== Monodehydroascorbate reductase, chloroplastic/mitochondrial (MDAR5) in Arabidopsis thaliana ==

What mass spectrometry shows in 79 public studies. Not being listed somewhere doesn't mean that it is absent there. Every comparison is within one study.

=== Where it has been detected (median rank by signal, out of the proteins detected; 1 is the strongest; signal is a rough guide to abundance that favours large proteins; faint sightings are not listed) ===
cell suspension culture | #150 of 4800 (1 study)
root | #180 of 5700 (6 studies, 140 to 290)
seedling | #180 of 3800 (19 studies, middle half 130 to 250)
rosette | #170 of 2500 (5 studies, 160 to 410)
whole plant | #240 of 4600 (5 studies, 41 to 1900)
shoot | #220 of 4100 (6 studies, 110 to 470)
leaf epidermis | #240 of 3700 (1 study)
leaf epidermis (Arabidopsis thaliana with Fusarium graminearum) | #270 of 3600 (1 study)
leaf | #210 of 2100 (17 studies, middle half 160 to 240)
cultured cells | #310 of 3500 (3 studies, 230 to 410)
seedling (Arabidopsis thaliana with Actinacidiphila bryophytorum) | #260 of 2400 (1 study)
seedling (Arabidopsis thaliana with Actinacidiphila cocklensis) | #270 of 2400 (1 study)
embryo | #340 of 1900 (1 study)
mature pollen | #650 of 3700 (1 study)
leaf trichomes | #340 of 940 (1 study)
dry seed | #830 of 2800 (1 study)
seed | #700 of 1400 (3 studies, 360 to 810)

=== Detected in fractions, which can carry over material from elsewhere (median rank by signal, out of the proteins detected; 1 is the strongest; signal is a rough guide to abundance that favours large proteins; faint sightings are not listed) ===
hypocotyl, cytosol | #43 of 2900 (1 study)
cotyledon, soluble fraction | #110 of 1800 (1 study)
leaf, soluble fraction | #150 of 2000 (2 studies, 130 to 180)
pollen, mitochondria | #120 of 880 (1 study)
cell suspension culture, soluble fraction | #340 of 6000 (1 study)
leaf apoplast, apoplastic fluid | #190 of 1400 (2 studies, 170 to 210)
leaf, apoplastic fluid | #180 of 1300 (1 study)
leaf apoplast, apoplastic fluid (Arabidopsis thaliana with Albugo laibachii) | #230 of 2000 (1 study)
leaf, chloroplasts | #230 of 1400 (1 study)
leaf apoplast, apoplastic fluid (Arabidopsis thaliana with Albugo candida) | #350 of 2000 (1 study)
hypocotyl, membranes | #270 of 910 (1 study)
seed, monosomes | #860 of 6300 (1 study)
leaf, membranes | #650 of 2600 (1 study)
chloroplasts | #1000 of 3700 (1 study)
seed, polysomes | #1300 of 5300 (1 study)
root, plasma membrane | #1300 of 4800 (1 study)

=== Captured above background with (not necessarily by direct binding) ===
MTF BirA mitochondrial pull-down vs wild-type control pull-down — streptavidin pull-downs of mitochondria from Arabidopsis thaliana root cell cultures — 2.2× (n=3)
mRACE pull-down of MTF-labelled mitochondria vs wild-type negative control, root cultures — mRACE affinity purifications from Arabidopsis thaliana root cultures — 2.3× (n=3)
SWP73A-YFP pull-down vs YFP-only control — anti-GFP pull-downs from three-week-old Arabidopsis thaliana plants — 2.4× (n=6)
SWP73B-YFP pull-down vs YFP-only control — anti-GFP pull-downs from three-week-old Arabidopsis thaliana plants — 2.7× (n=6)
Turbo-FMT pull-down vs Turbo-YFP pull-down — streptavidin pull-downs of biotinylated proteins from Arabidopsis thaliana seedlings — 4.8× (n=2)
ERC1-TurboID pull-down vs TurboID alone — streptavidin pull-downs of biotinylated proteins from Arabidopsis thaliana seedlings expressing TurboID — 47× (n=3)

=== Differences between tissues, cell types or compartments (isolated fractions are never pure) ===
purified trichomes vs trichome-depleted leaf — Arabidopsis thaliana — 5.7× lower (n=4)